Drosophila melanogaster Aats-ile Isoleucyl-tRNA synthetase

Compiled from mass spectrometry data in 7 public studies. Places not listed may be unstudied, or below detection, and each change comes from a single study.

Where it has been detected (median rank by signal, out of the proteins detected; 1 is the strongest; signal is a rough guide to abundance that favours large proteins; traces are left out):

S2R+ cells | no. 49 of 4200 (1 study)
whole body | no. 570 of 3100 (1 study)
midgut | no. 510 of 2400 (1 study)
male accessory gland | no. 520 of 1500 (1 study)
head | no. 1300 of 5300 (1 study)
female reproductive tract | no. 900 of 1700 (1 study)

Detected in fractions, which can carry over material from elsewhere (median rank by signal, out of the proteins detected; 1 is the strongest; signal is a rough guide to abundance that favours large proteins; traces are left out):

S2 cells, lipid droplets | no. 89 of 4100 (1 study)
L2-4 cells, soluble nuclear extract | no. 280 of 3800 (1 study)
L2-4 cells, cytoplasm | no. 420 of 3300 (1 study)
L2-4 cells, chromatin | no. 470 of 3400 (1 study)
L2-4 cells, membranes | no. 550 of 3900 (1 study)
L2-4 cells, final pellet | no. 640 of 3300 (1 study)

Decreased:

mating with iab-6cocu males vs mating with wild-type males, in reproductive tract of adult mated female Drosophila melanogaster with ovaries removed: 1.6-fold (n=5)